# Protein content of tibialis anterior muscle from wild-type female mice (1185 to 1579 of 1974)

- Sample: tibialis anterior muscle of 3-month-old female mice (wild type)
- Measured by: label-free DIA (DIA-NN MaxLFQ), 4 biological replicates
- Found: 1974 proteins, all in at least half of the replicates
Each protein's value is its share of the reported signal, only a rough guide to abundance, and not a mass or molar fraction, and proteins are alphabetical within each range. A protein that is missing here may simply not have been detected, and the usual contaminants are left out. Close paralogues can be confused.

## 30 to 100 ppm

- A1bg
- Aamdc
- Agpat3
- Akr1e2
- Arpc5l
- Atp6v1b2
- Cct5
- Clu
- Cnpy2
- Col3a1
- Col6a5
- Copa
- Cp
- Cpa3
- Csrp3
- Cul5
- Ddah1
- Ddx5
- Dnm3
- Dync1li1
- Fyco1
- Gcdh
- Iqgap1
- Kpna1
- Maoa
- Map2k4
- Map2k6
- Mcu
- Mlec
- Mlycd
- Mri1
- Mustn1
- Mvp
- Myl10
- Mylk
- Naxd
- Nfs1
- Nrap
- Nsf
- Parvb
- Pdk4
- Pitrm1
- Pls3
- Ppp1r12b
- Ppp2r5a
- Psma2
- Psmd9
- Ptgr3
- Rab14
- Rap1b
- Rbbp7
- Rnf123
- Rpl11
- Rpl19
- Rps15
- Sdf2
- Sec31a
- Septin2
- Serpinf1
- Sirt5
- Slc2a4
- Slc4a1
- Sorbs2
- Srsf2
- Stx12
- Tars3
- Timm21
- Timm50
- Tnnt1
- Trim54
- Uggt1

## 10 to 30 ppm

- Abcf1
- Abcf2
- Abhd16a
- Acacb
- Adck1
- Adprhl1
- Ak4
- Alad
- Aldh3a2
- Alpk3
- Amy1
- Ank3
- Ano10
- Anxa1
- Anxa3
- Anxa4
- Aoc3
- Ap2b1
- Aqp4
- Arfgap2
- Arih1
- Armt1
- Arpc2
- As3mt
- Asb2
- Ate1
- Atp13a1
- Atp2b1
- Atp6v1a
- Atpaf1
- Bcam
- Bcap29
- Bckdk
- Bcl2l13
- Bnip3
- Bpnt1
- Bzw2
- Cacng6
- Cald1
- Cand1
- Carm1
- Cavin3
- Cavin4
- Cbx3
- Ccdc47
- Ccs
- Cct6a
- Cd200
- Cd34
- Cd9
- Cdipt
- Cenpv
- Cisd2
- Clic5
- Clpb
- Col18a1
- Comt
- Copb2
- Cops4
- Coq7
- Coro1c
- Cpox
- Crip2
- Crkl
- Csde1
- Cstb
- Ctsl
- Cul1
- Cul3
- Dap3
- Dazap1
- Dcaf6
- Dcaf8
- Dcps
- Ddah2
- Ddx19a
- Ddx6
- Dffa
- Dguok
- Dhx9
- Dnaja3
- Dnajb11
- Dnajb4
- Dohh
- Eci2
- Eif3h
- Eif4g2
- Elavl1
- Emc1
- Emc7
- Eml2
- Ephx2
- Epm2aip1
- Erap1
- Esyt1
- Etf1
- Fam98b
- Farsa
- Farsb
- Fbxo40
- Fdps
- Fhod1
- Fkbp4
- Flad1
- Flnb
- Fus
- Gatc
- Gbas
- Gc
- Get3
- Gls
- Gmppa
- Gnas
- Gnb2
- Gpt2
- Gsk3b
- Hccs
- Hdlbp
- Hikeshi
- Hint3
- Hnrnpul2
- Homer1
- Hspa12b
- Hyou1
- Ilk
- Ipo7
- Irgm1
- Itga7
- Itgb1bp2
- Kpna4
- Ktn1
- Kyat3
- L2hgdh
- Lactb
- Lactb2
- Lama4
- Lancl2
- Larp1
- Lars1
- Lasp1
- Lcp1
- Lmod3
- Lypla2
- Lzic
- Manf
- Map1lc3a
- Map3k20
- Mapkapk2
- Marcks
- Matr3
- Mcpt4
- Mettl7a1
- Mff
- Mfn1
- Mkrn2
- Mlf1
- Mrpl4
- Mrpl58
- Mrps10
- Mrps22
- Mrps27
- Msi2
- Msn
- mt-Nd2
- Mtarc2
- Mtpn
- Myo18a
- Myorg
- Nae1
- Nap1l1
- Ncln
- Nedd8
- Nefm
- Nexn
- Nherf2
- Nif3l1
- Nit1
- Nlrx1
- Nmt1
- Nomo1
- Nos1
- Nptn
- Nt5c1a
- Nt5dc3
- Nucb1
- Ociad2
- Otud6b
- Oxnad1
- Pabpc1
- Pacsin2
- Pam16
- Parp3
- Pcbp2
- Pcolce
- Pdcd6
- Pdia4
- Pea15
- Pepd
- Pgm3
- Pgrmc2
- Pin4
- Pip4k2b
- Pitpnb
- Plaa
- Plcd4
- Plin3
- Pm20d2
- Pmm2
- Pnp
- Podxl
- Polr3a
- Pon3
- Por
- Ppic
- Ppme1
- Ppp1r7
- Preb
- Prkacb
- Prmt1
- Prorsd1
- Prpsap1
- Psmb3
- Psmd4
- Psmd5
- Psmd8
- Psme1
- Pter
- Ptgr2
- Ptpn11
- Rab1a
- Rab21
- Rab5a
- Rabggta
- Rcn3
- Rdh14
- Rpl13a
- Rpl23
- Rpl29
- Rpl3
- Rpl35
- Rps5
- Rps6ka3
- Rragd
- Rrm1
- RtcA
- RTRAF
- S100a11
- S100a13
- Sacm1l
- Sars2
- Sbk2
- Scarb2
- Scn4a
- Selenot
- Septin11
- Serpina6
- Serping1
- Sfxn3
- Sgcd
- Sgta
- Sh3glb1
- Sirt2
- Slc16a1
- Slc27a1
- Snap23
- Snx2
- Sorbs1
- Spag9
- Steap3
- Strn3
- Stt3a
- Stt3b
- Stxbp3
- Sugt1
- Sumo1
- Sync
- Sypl1
- Szrd1
- Tbc1d1
- Tbrg4
- Tfrc
- Tgfbi
- Them6
- Thop1
- Thy1
- Tinagl1
- Tkt
- Tln2
- Tmed9
- Tmem126a
- Tmem43
- Tmpo
- Tmx2
- Tmx3
- Tnc
- Tnni1
- Tollip
- Tom1
- Tom1l2
- Tomm70
- Tor1aip1
- Tpm4
- Tpp1
- Txn2
- Txndc12
- Txndc5
- Txnrd2
- Ubac1
- Ube2f
- Ubqln1
- Ucp3
- Uqcr11
- Uso1
- Usp4
- Usp9x
- Vat1
- Vbp1
- Vps26a
- Vps29
- Vps4a
- Vwa5a
- Xpo1
- Yif1b
- Ywhah